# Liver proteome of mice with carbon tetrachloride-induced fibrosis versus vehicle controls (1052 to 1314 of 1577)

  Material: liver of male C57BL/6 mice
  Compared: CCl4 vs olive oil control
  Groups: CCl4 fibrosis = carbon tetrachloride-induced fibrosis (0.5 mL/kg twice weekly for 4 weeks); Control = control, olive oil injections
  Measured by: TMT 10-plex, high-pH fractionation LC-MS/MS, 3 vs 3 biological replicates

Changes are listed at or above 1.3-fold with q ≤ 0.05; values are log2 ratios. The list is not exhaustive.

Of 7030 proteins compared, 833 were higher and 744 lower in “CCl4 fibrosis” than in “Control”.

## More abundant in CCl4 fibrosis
Entpd1 (Ectonucleoside triphosphate diphosphohydrolase 1): +0.6, 3/3 agree, q=0.001; Isyna1 (Inositol-3-phosphate synthase 1): +0.6, 3/3 agree, q=0.007; Eml1 (Echinoderm microtubule-associated protein-like 1): +0.6, 3/3 agree, q=0.0009; Nap1l1 (Nucleosome assembly protein 1-like 1): +0.6, 3/3 agree, q=0.0001; Specc1 (Cytospin-B): +0.6, 3/3 agree, q=0.001; Rbp4 (Retinol-binding protein 4): +0.6, 3/3 agree, q=0.01; Map4 (Microtubule-associated protein 4): +0.5, 3/3 agree, q=0.0003; Pdgfra (Platelet-derived growth factor receptor alpha): +0.5, 3/3 agree, q=0.01; Ubr7 (Putative E3 ubiquitin-protein ligase UBR7): +0.5, 3/3 agree, q=0.0005; Rcc2 (Protein RCC2): +0.5, 3/3 agree, q=0.0001; Pofut2 (GDP-fucose protein O-fucosyltransferase 2): +0.5, 3/3 agree, q=0.0001; Fcgr1 (High affinity immunoglobulin gamma Fc receptor I): +0.5, 3/3 agree, q=0.001; Dock10 (Dedicator of cytokinesis protein 10): +0.5, 3/3 agree, q=0.002; Prkca (Protein kinase C alpha type): +0.5, 3/3 agree, q=0.0007; Akr1b7 (Aldo-keto reductase family 1 member B7): +0.5, 3/3 agree, q=0.01; Axl (Tyrosine-protein kinase receptor UFO): +0.5, 3/3 agree, q=0.001; Niban1 (Protein Niban 1): +0.5, 3/3 agree, q=0.0003; Q8R3Y5 (Uncharacterized protein C19orf47 homolog): +0.5, 3/3 agree, q=0.002; Loxl1 (Lysyl oxidase homolog 1): +0.5, 3/3 agree, q=0.006; Myef2 (Myelin expression factor 2): +0.5, 3/3 agree, q=0.0001; Kiaa0513 (Uncharacterized protein KIAA0513): +0.5, 3/3 agree, q=0.001; Cdc23 (Cell division cycle protein 23 homolog): +0.5, 3/3 agree, q=0.0002; Bcam (Basal cell adhesion molecule): +0.5, 3/3 agree, q=0.001; Tmem59 (Transmembrane protein 59): +0.5, 3/3 agree, q=0.02; Daxx (Death domain-associated protein 6): +0.5, 3/3 agree, q=0.0006.
Ptpn4 (Tyrosine-protein phosphatase non-receptor type 4): +0.5, 3/3 agree, q=0.0008; Nktr (NK-tumor recognition protein): +0.5, 3/3 agree, q=0.003; Trmt10a (tRNA methyltransferase 10 homolog A): +0.5, 3/3 agree, q=0.002; Armcx3 (Armadillo repeat-containing X-linked protein 3): +0.5, 3/3 agree, q=0.002; Agps (Alkyldihydroxyacetonephosphate synthase, peroxisomal): +0.5, 3/3 agree, q=0.0001; Dennd4b (DENN domain-containing protein 4B): +0.5, 3/3 agree, q=0.002; Trmt61a (tRNA (adenine(58)-N(1))-methyltransferase catalytic subunit TRMT61A): +0.5, 3/3 agree, q=0.0005; Morf4l2 (Mortality factor 4-like protein 2): +0.5, 3/3 agree, q=0.0004; Mospd1 (Motile sperm domain-containing protein 1): +0.5, 3/3 agree, q=0.002; Bin2 (Bridging integrator 2): +0.5, 3/3 agree, q=0.0009; Cttnbp2nl (CTTNBP2 N-terminal-like protein): +0.5, 3/3 agree, q=0.0007; Cbl (E3 ubiquitin-protein ligase CBL): +0.5, 3/3 agree, q=0.002; Tmem176b (Transmembrane protein 176B): +0.5, 3/3 agree, q=0.008; Prkar2b (cAMP-dependent protein kinase type II-beta regulatory subunit): +0.5, 3/3 agree, q=0.004; Slc43a2 (Large neutral amino acids transporter small subunit 4): +0.5, 3/3 agree, q=0.003; Hk1 (Hexokinase-1): +0.5, 3/3 agree, q=0.0002; Ca2 (Carbonic anhydrase 2): +0.5, 3/3 agree, q=0.02; Vrk2 (Serine/threonine-protein kinase VRK2): +0.5, 3/3 agree, q=0.0004; Tp53bp1 (TP53-binding protein 1): +0.5, 3/3 agree, q=0.0007; Evi2b (Protein EVI2B): +0.5, 3/3 agree, q=0.002; Nfkbia (NF-kappa-B inhibitor alpha): +0.5, 3/3 agree, q=0.007; Chmp2b (Charged multivesicular body protein 2b): +0.5, 3/3 agree, q=0.0001; Arfgap3 (ADP-ribosylation factor GTPase-activating protein 3): +0.5, 3/3 agree, q=0.0003; Msh6 (DNA mismatch repair protein Msh6): +0.5, 3/3 agree, q=0.0003; Rcn1 (Reticulocalbin-1): +0.5, 3/3 agree, q=0.0002.
Apoh (Beta-2-glycoprotein 1): +0.5, 3/3 agree, q=0.03; Daam2 (Disheveled-associated activator of morphogenesis 2): +0.5, 3/3 agree, q=0.001; Tmem87a (Transmembrane protein 87A): +0.5, 3/3 agree, q=0.0004; Tbxas1 (Thromboxane-A synthase): +0.5, 3/3 agree, q=0.0005; Mylk (Myosin light chain kinase, smooth muscle): +0.5, 3/3 agree, q=0.005; Uap1l1 (UDP-N-acetylhexosamine pyrophosphorylase-like protein 1): +0.5, 3/3 agree, q=0.008; Abca9 (ATP-binding cassette sub-family A member 9): +0.5, 3/3 agree, q=0.002; Heg1 (Protein HEG homolog 1): +0.5, 3/3 agree, q=0.001; Glg1 (Golgi apparatus protein 1): +0.5, 3/3 agree, q=0.0006; Pitpnm1 (Membrane-associated phosphatidylinositol transfer protein 1): +0.5, 3/3 agree, q=0.003; Robo2 (Roundabout homolog 2): +0.5, 3/3 agree, q=0.003; Twsg1 (Twisted gastrulation protein homolog 1): +0.5, 3/3 agree, q=0.008; Anxa5 (Annexin A5): +0.5, 3/3 agree, q=0.001; Sqle (Squalene monooxygenase): +0.5, 3/3 agree, q=0.007; Msr1 (Macrophage scavenger receptor types I and II): +0.5, 3/3 agree, q=0.0007; Rhbdf1 (Inactive rhomboid protein 1): +0.5, 3/3 agree, q=0.003; Cap1 (Adenylyl cyclase-associated protein 1): +0.5, 3/3 agree, q=0.0003; Tmem43 (Transmembrane protein 43): +0.5, 3/3 agree, q=0.001; Des (Desmin): +0.5, 3/3 agree, q=0.008; Cbx3 (Chromobox protein homolog 3): +0.5, 3/3 agree, q=0.0007; Tnip1 (TNFAIP3-interacting protein 1): +0.5, 3/3 agree, q=0.002; Msrb3 (Methionine-R-sulfoxide reductase B3, mitochondrial): +0.5, 3/3 agree, q=0.0008; Nsmce2 (E3 SUMO-protein ligase NSE2): +0.5, 3/3 agree, q=0.001; Irf2bp1 (Interferon regulatory factor 2-binding protein 1): +0.5, 3/3 agree, q=0.0006; Grk2 (Beta-adrenergic receptor kinase 1): +0.5, 3/3 agree, q=0.0009.
Zyx (Zyxin): +0.5, 3/3 agree, q=0.0003; Slc2a3 (Solute carrier family 2, facilitated glucose transporter member 3): +0.5, 3/3 agree, q=0.04; Rad50 (DNA repair protein RAD50): +0.5, 3/3 agree, q=0.0004; Tmub2 (Transmembrane and ubiquitin-like domain-containing protein 2): +0.5, 3/3 agree, q=0.002; Rnf213 (E3 ubiquitin-protein ligase RNF213): +0.5, 3/3 agree, q=0.004; Spint2 (Kunitz-type protease inhibitor 2): +0.5, 3/3 agree, q=0.0006; Stat1 (Signal transducer and activator of transcription 1): +0.5, 3/3 agree, q=0.001; Fmo4 (Dimethylaniline monooxygenase [N-oxide-forming] 4): +0.5, 3/3 agree, q=0.009; Mpp1 (55 kDa erythrocyte membrane protein): +0.5, 3/3 agree, q=0.0002; Sh2d4a (SH2 domain-containing protein 4A): +0.5, 3/3 agree, q=0.007; Cyth3 (Cytohesin-3): +0.5, 3/3 agree, q=0.0009; Serpinb6 (Serpin B6): +0.5, 3/3 agree, q=0.005; Smchd1 (Structural maintenance of chromosomes flexible hinge domain-containing protein 1): +0.5, 3/3 agree, q=0.0002; Apof (Apolipoprotein F): +0.5, 3/3 agree, q=0.001; F13b (Coagulation factor XIII B chain): +0.5, 3/3 agree, q=0.03; Lbr (Delta(14)-sterol reductase LBR): +0.5, 3/3 agree, q=0.0001; Clip2 (CAP-Gly domain-containing linker protein 2): +0.5, 3/3 agree, q=0.0003; Fus (RNA-binding protein FUS): +0.5, 3/3 agree, q=0.001; Apob (Apolipoprotein B-100): +0.5, 3/3 agree, q=0.0003; Tbc1d1 (TBC1 domain family member 1): +0.5, 3/3 agree, q=0.001; Lpxn (Leupaxin): +0.5, 3/3 agree, q=0.002; Ubiad1 (UbiA prenyltransferase domain-containing protein 1): +0.5, 3/3 agree, q=0.01; Mid1 (E3 ubiquitin-protein ligase Midline-1): +0.5, 3/3 agree, q=0.006; Hbp1 (HMG box-containing protein 1): +0.5, 3/3 agree, q=0.03; Trim30a (Tripartite motif-containing protein 30A): +0.5, 3/3 agree, q=0.02.
Cdh1 (Cadherin-1): +0.5, 3/3 agree, q=0.0003; Lss (Lanosterol synthase): +0.5, 3/3 agree, q=0.005; Dtymk (Thymidylate kinase): +0.5, 3/3 agree, q=0.0002; Dpep1 (Dipeptidase 1): +0.5, 3/3 agree, q=0.02; Atp6ap2 (Renin receptor): +0.5, 3/3 agree, q=0.002; Rpia (Ribose-5-phosphate isomerase): +0.5, 3/3 agree, q=0.002; Limd2 (LIM domain-containing protein 2): +0.5, 3/3 agree, q=0.003; Tgfbi (Transforming growth factor-beta-induced protein ig-h3): +0.5, 3/3 agree, q=0.02; Tgfbr2 (TGF-beta receptor type-2): +0.5, 3/3 agree, q=0.001; Hnrnpa1 (Heterogeneous nuclear ribonucleoprotein A1): +0.5, 3/3 agree, q=0.0005; Sun2 (SUN domain-containing protein 2): +0.5, 3/3 agree, q=0.0003; Cmtm3 (CKLF-like MARVEL transmembrane domain-containing protein 3): +0.5, 3/3 agree, q=0.007; Pla2g4a (Cytosolic phospholipase A2): +0.5, 3/3 agree, q=0.006; Coro1c (Coronin-1C): +0.5, 3/3 agree, q=0.0007; Smarcc1 (SWI/SNF complex subunit SMARCC1): +0.5, 3/3 agree, q=0.0002; Bpnt2 (Golgi-resident adenosine 3',5'-bisphosphate 3'-phosphatase): +0.5, 3/3 agree, q=0.0002; Pag1 (Phosphoprotein associated with glycosphingolipid-enriched microdomains 1): +0.5, 3/3 agree, q=0.02; Map3k3 (Mitogen-activated protein kinase kinase kinase 3): +0.5, 3/3 agree, q=0.003; Specc1l (Cytospin-A): +0.5, 3/3 agree, q=0.0003; Ly75 (Lymphocyte antigen 75): +0.5, 3/3 agree, q=0.005; Smoc1 (SPARC-related modular calcium-binding protein 1): +0.5, 3/3 agree, q=0.003; St3gal5 (Lactosylceramide alpha-2,3-sialyltransferase): +0.5, 3/3 agree, q=0.001; Map2 (Microtubule-associated protein 2): +0.5, 3/3 agree, q=0.007; Bnip2 (BCL2/adenovirus E1B 19 kDa protein-interacting protein 2): +0.5, 3/3 agree, q=0.0009; Cp (Ceruloplasmin): +0.5, 3/3 agree, q=0.002.
Mlf2 (Myeloid leukemia factor 2): +0.5, 3/3 agree, q=0.005; Dapk2 (Death-associated protein kinase 2): +0.5, 3/3 agree, q=0.002; Rab27a (Ras-related protein Rab-27A): +0.5, 3/3 agree, q=0.0007; Rasa3 (Ras GTPase-activating protein 3): +0.5, 3/3 agree, q=0.001; Cdk4 (Cyclin-dependent kinase 4): +0.5, 3/3 agree, q=0.001; Myo7a (Unconventional myosin-VIIa): +0.5, 3/3 agree, q=0.0004.

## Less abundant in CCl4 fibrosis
Adap2 (Arf-GAP with dual PH domain-containing protein 2): -0.5, 3/3 agree, q=0.0002; Abhd15 (Protein ABHD15): -0.5, 3/3 agree, q=0.0005; Cisd1 (CDGSH iron-sulfur domain-containing protein 1): -0.5, 3/3 agree, q=0.0008; Dhrs11 (Dehydrogenase/reductase SDR family member 11): -0.5, 3/3 agree, q=0.001; Armc1 (Armadillo repeat-containing protein 1): -0.5, 3/3 agree, q=0.0009; Ndufaf4 (NADH dehydrogenase [ubiquinone] 1 alpha subcomplex assembly factor 4): -0.5, 3/3 agree, q=0.0008; Cyc1 (Cytochrome c1, heme protein, mitochondrial): -0.5, 3/3 agree, q=0.0003; Tpmt (Thiopurine S-methyltransferase): -0.5, 3/3 agree, q=0.0004; Tecr (Very-long-chain enoyl-CoA reductase): -0.5, 3/3 agree, q=0.0007; Tymp (Thymidine phosphorylase): -0.5, 3/3 agree, q=0.007; Pithd1 (PITH domain-containing protein 1): -0.5, 3/3 agree, q=0.0004; Herc2 (E3 ubiquitin-protein ligase HERC2): -0.5, 3/3 agree, q=0.005; Myorg (Myogenesis-regulating glycosidase): -0.5, 3/3 agree, q=0.001; Zbtb20 (Zinc finger and BTB domain-containing protein 20): -0.5, 3/3 agree, q=0.0007; Fam210b (Protein FAM210B, mitochondrial): -0.5, 3/3 agree, q=0.003; Ppt2 (Lysosomal thioesterase PPT2): -0.5, 3/3 agree, q=0.0009.
Clpp (ATP-dependent Clp protease proteolytic subunit, mitochondrial): -0.5, 3/3 agree, q=0.0001; Glt1d1 (Glycosyltransferase 1 domain-containing protein 1): -0.5, 3/3 agree, q=0.001; Acox3 (Peroxisomal acyl-coenzyme A oxidase 3): -0.5, 3/3 agree, q=0.006; Acads (Short-chain specific acyl-CoA dehydrogenase, mitochondrial): -0.5, 3/3 agree, q=0.0005; Got2 (Aspartate aminotransferase, mitochondrial): -0.5, 3/3 agree, q=0.0002; Hsd17b8 ((3R)-3-hydroxyacyl-CoA dehydrogenase): -0.5, 3/3 agree, q=0.0008; Cldn5 (Claudin-5): -0.5, 3/3 agree, q=0.002; Tuba4a (Tubulin alpha-4A chain): -0.5, 3/3 agree, q=0.0007; Adgra2 (Adhesion G protein-coupled receptor A2): -0.5, 3/3 agree, q=0.001; Uqcrb (Cytochrome b-c1 complex subunit 7): -0.5, 3/3 agree, q=0.001; Lifr (Leukemia inhibitory factor receptor): -0.5, 3/3 agree, q=0.02; Naprt (Nicotinate phosphoribosyltransferase): -0.5, 3/3 agree, q=0.0006; Rps6ka4 (Ribosomal protein S6 kinase alpha-4): -0.5, 3/3 agree, q=0.02; Gclm (Glutamate--cysteine ligase regulatory subunit): -0.5, 3/3 agree, q=0.0002; Sucla2 (Succinate--CoA ligase [ADP-forming] subunit beta, mitochondrial): -0.5, 3/3 agree, q=0.0004; Limch1 (LIM and calponin homology domains-containing protein 1): -0.5, 3/3 agree, q=0.01.
Q5EBG8 (Uncharacterized protein C1orf50 homolog): -0.5, 3/3 agree, q=0.004; Mlxipl (Carbohydrate-responsive element-binding protein): -0.5, 3/3 agree, q=0.004; Gfer (FAD-linked sulfhydryl oxidase ALR): -0.4, 3/3 agree, q=0.0009; Uqcrc1 (Cytochrome b-c1 complex subunit 1, mitochondrial): -0.4, 3/3 agree, q=0.001; Rpl39 (Large ribosomal subunit protein eL39): -0.4, 3/3 agree, q=0.02; Pdhx (Pyruvate dehydrogenase protein X component, mitochondrial): -0.4, 3/3 agree, q=0.001; Rps6kb2 (Ribosomal protein S6 kinase beta-2): -0.4, 3/3 agree, q=0.002; Gstm7 (Glutathione S-transferase Mu 7): -0.4, 3/3 agree, q=0.0009; Timm8a1 (Mitochondrial import inner membrane translocase subunit Tim8 A): -0.4, 3/3 agree, q=0.0004; Cask (Peripheral plasma membrane protein CASK): -0.4, 3/3 agree, q=0.0002; Retreg2 (Reticulophagy regulator 2): -0.4, 3/3 agree, q=0.02; Tmem97 (Sigma intracellular receptor 2): -0.4, 3/3 agree, q=0.002; Sgk2 (Serine/threonine-protein kinase Sgk2): -0.4, 3/3 agree, q=0.0003; Smco4 (Single-pass membrane and coiled-coil domain-containing protein 4): -0.4, 3/3 agree, q=0.03; Epb41l4b (Band 4.1-like protein 4B): -0.4, 3/3 agree, q=0.002; Eci2 (Enoyl-CoA delta isomerase 2): -0.4, 3/3 agree, q=0.002.
Ttyh2 (Protein tweety homolog 2): -0.4, 3/3 agree, q=0.003; Slc29a1 (Equilibrative nucleoside transporter 1): -0.4, 3/3 agree, q=0.0008; Faah (Fatty-acid amide hydrolase 1): -0.4, 3/3 agree, q=0.003; Zbtb8os (Protein archease): -0.4, 3/3 agree, q=0.0002; Etfdh (Electron transfer flavoprotein-ubiquinone oxidoreductase, mitochondrial): -0.4, 3/3 agree, q=0.0004; Fkbp3 (Peptidyl-prolyl cis-trans isomerase FKBP3): -0.4, 3/3 agree, q=0.0002; P01878 (Ig alpha chain C region): -0.4, 3/3 agree, q=0.01; C2cd2 (C2 domain-containing protein 2): -0.4, 3/3 agree, q=0.0002; Xylb (Xylulose kinase): -0.4, 3/3 agree, q=0.0008; Uqcc3 (Ubiquinol-cytochrome-c reductase complex assembly factor 3): -0.4, 3/3 agree, q=0.04; Slc25a25 (Mitochondrial adenyl nucleotide antiporter SLC25A25): -0.4, 3/3 agree, q=0.005; Kynu (Kynureninase): -0.4, 3/3 agree, q=0.0003; Hsd11b1 (11-beta-hydroxysteroid dehydrogenase 1): -0.4, 3/3 agree, q=0.004; Dyrk2 (Dual specificity tyrosine-phosphorylation-regulated kinase 2): -0.4, 3/3 agree, q=0.01; Mrpl12 (Large ribosomal subunit protein bL12m): -0.4, 3/3 agree, q=0.0009; Plce1 (1-phosphatidylinositol 4,5-bisphosphate phosphodiesterase epsilon-1): -0.4, 3/3 agree, q=0.001.
Rtp3 (Receptor-transporting protein 3): -0.4, 3/3 agree, q=0.002; Homer2 (Homer protein homolog 2): -0.4, 3/3 agree, q=0.01; Arln (Sarcoplasmic/endoplasmic reticulum calcium ATPase regulator ARLN): -0.4, 3/3 agree, q=0.01; Farsb (Phenylalanine--tRNA ligase beta subunit): -0.4, 3/3 agree, q=0.0003; Bcs1l (Mitochondrial chaperone BCS1): -0.4, 3/3 agree, q=0.0004; Nit1 (Deaminated glutathione amidase): -0.4, 3/3 agree, q=0.0004; Ak2 (Adenylate kinase 2, mitochondrial): -0.4, 3/3 agree, q=0.009; Etfb (Electron transfer flavoprotein subunit beta): -0.4, 3/3 agree, q=0.002; Nectin2 (Nectin-2): -0.4, 3/3 agree, q=0.001; Farsa (Phenylalanine--tRNA ligase alpha subunit): -0.4, 3/3 agree, q=0.0007; Ceacam1 (Cell adhesion molecule CEACAM1): -0.4, 3/3 agree, q=0.002; Vwa8 (von Willebrand factor A domain-containing protein 8): -0.4, 3/3 agree, q=0.003; Tiam2 (Rho guanine nucleotide exchange factor TIAM2): -0.4, 3/3 agree, q=0.002; Stbd1 (Starch-binding domain-containing protein 1): -0.4, 3/3 agree, q=0.0006; Shpk (Sedoheptulokinase): -0.4, 3/3 agree, q=0.0004; Pgrmc1 (Membrane-associated progesterone receptor component 1): -0.4, 3/3 agree, q=0.0006.
Rnf125 (E3 ubiquitin-protein ligase RNF125): -0.4, 3/3 agree, q=0.04; Pde3b (cGMP-inhibited 3',5'-cyclic phosphodiesterase 3B): -0.4, 3/3 agree, q=0.001; Park7 (Parkinson disease protein 7 homolog): -0.4, 3/3 agree, q=0.0006; Pdhb (Pyruvate dehydrogenase E1 component subunit beta, mitochondrial): -0.4, 3/3 agree, q=0.003; Atp5po (ATP synthase peripheral stalk subunit OSCP, mitochondrial): -0.4, 3/3 agree, q=0.001; Thnsl2 (Threonine synthase-like 2): -0.4, 3/3 agree, q=0.0003; Gpd1 (Glycerol-3-phosphate dehydrogenase [NAD(+)], cytoplasmic): -0.4, 3/3 agree, q=0.004; Parl (Presenilin-associated rhomboid-like protein, mitochondrial): -0.4, 3/3 agree, q=0.002; Trit1 (tRNA dimethylallyltransferase): -0.4, 3/3 agree, q=0.001; Phyhd1 (Phytanoyl-CoA dioxygenase domain-containing protein 1): -0.4, 3/3 agree, q=0.0008; Efr3a (Protein EFR3 homolog A): -0.4, 3/3 agree, q=0.0002; Bcar3 (Breast cancer anti-estrogen resistance protein 3 homolog): -0.4, 3/3 agree, q=0.002; L3hypdh (Trans-L-3-hydroxyproline dehydratase): -0.4, 3/3 agree, q=0.001; Bckdhb (2-oxoisovalerate dehydrogenase subunit beta, mitochondrial): -0.4, 3/3 agree, q=0.001; Pcmtd1 (Protein-L-isoaspartate O-methyltransferase domain-containing protein 1): -0.4, 3/3 agree, q=0.0006; Ppp1r3b (Protein phosphatase 1 regulatory subunit 3B): -0.4, 3/3 agree, q=0.002.
Sult1a1 (Sulfotransferase 1A1): -0.4, 3/3 agree, q=0.02; Sfxn5 (Sideroflexin-5): -0.4, 3/3 agree, q=0.002; Pdcd6 (Programmed cell death protein 6): -0.4, 3/3 agree, q=0.004; Myl3 (Myosin light chain 3): -0.4, 3/3 agree, q=0.03; Q8VE95 (UPF0598 protein C8orf82 homolog): -0.4, 3/3 agree, q=0.0003; Uqcrfs1 (Cytochrome b-c1 complex subunit Rieske, mitochondrial): -0.4, 3/3 agree, q=0.0005; Hspe1 (10 kDa heat shock protein, mitochondrial): -0.4, 3/3 agree, q=0.0004; Polg2 (DNA polymerase subunit gamma-2): -0.4, 3/3 agree, q=0.0007; Slc27a5 (Long-chain fatty acid transport protein 5): -0.4, 3/3 agree, q=0.0009; Cox6c (Cytochrome c oxidase subunit 6C): -0.4, 3/3 agree, q=0.0002; Acaa1b (3-ketoacyl-CoA thiolase B, peroxisomal): -0.4, 3/3 agree, q=0.03; Bbox1 (Gamma-butyrobetaine dioxygenase): -0.4, 3/3 agree, q=0.0006; Mtch2 (Mitochondrial carrier homolog 2): -0.4, 3/3 agree, q=0.0006; Ndufa4 (Cytochrome c oxidase subunit NDUFA4): -0.4, 3/3 agree, q=0.0009; Lonp2 (Lon protease homolog 2, peroxisomal): -0.4, 3/3 agree, q=0.004; Mccc1 (Methylcrotonoyl-CoA carboxylase subunit alpha, mitochondrial): -0.4, 3/3 agree, q=0.002.
Ppa2 (Inorganic pyrophosphatase 2, mitochondrial): -0.4, 3/3 agree, q=0.0008; Naga (Alpha-N-acetylgalactosaminidase): -0.4, 3/3 agree, q=0.01; Timm13 (Mitochondrial import inner membrane translocase subunit Tim13): -0.4, 3/3 agree, q=0.002; Soat2 (Sterol O-acyltransferase 2): -0.4, 3/3 agree, q=0.01; Psmb7 (Proteasome subunit beta type-7): -0.4, 3/3 agree, q=0.0004; Atp5f1c (ATP synthase F(1) complex subunit gamma, mitochondrial): -0.4, 3/3 agree, q=0.002; Fam234a (Protein FAM234A): -0.4, 3/3 agree, q=0.0003; Cep68 (Centrosomal protein of 68 kDa): -0.4, 3/3 agree, q=0.02; Lyplal1 (Lysophospholipase-like protein 1): -0.4, 3/3 agree, q=0.003; Mccc2 (Methylcrotonoyl-CoA carboxylase beta chain, mitochondrial): -0.4, 3/3 agree, q=0.001; Mal2 (Protein MAL2): -0.4, 3/3 agree, q=0.04; Afmid (Kynurenine formamidase): -0.4, 3/3 agree, q=0.006; Gabarapl1 (Gamma-aminobutyric acid receptor-associated protein-like 1): -0.4, 3/3 agree, q=0.001; Dnajc28 (DnaJ homolog subfamily C member 28): -0.4, 3/3 agree, q=0.004; Isoc1 (Isochorismatase domain-containing protein 1): -0.4, 3/3 agree, q=0.0002; Slc25a19 (Mitochondrial thiamine pyrophosphate carrier): -0.4, 3/3 agree, q=0.002.
Prodh2 (Hydroxyproline dehydrogenase): -0.4, 3/3 agree, q=0.004; Slc25a44 (Solute carrier family 25 member 44): -0.4, 3/3 agree, q=0.008; Arsb (Arylsulfatase B): -0.4, 3/3 agree, q=0.0004; Slc25a20 (Mitochondrial carnitine/acylcarnitine carrier protein): -0.4, 3/3 agree, q=0.0007.